BT_0441, Putative chitobiase, Bacteroides thetaiotaomicron

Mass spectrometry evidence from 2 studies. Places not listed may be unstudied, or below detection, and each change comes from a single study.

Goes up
- egg-white protein vs glucose as sole carbon source [Bacteroides thetaiotaomicron VPI-5482 cultures in minimal medium]: quantified only in Egg white (n=3)
- egg-white protein vs yeast protein as sole carbon source [Bacteroides thetaiotaomicron VPI-5482 cultures in minimal medium]: 3.4× (n=4)
- ppGpp0 in rokA deletion vs rokA deletion alone [whole cells of Bacteroides thetaiotaomicron VPI-5482]: quantified only in Δglk ppGpp0 (n=5)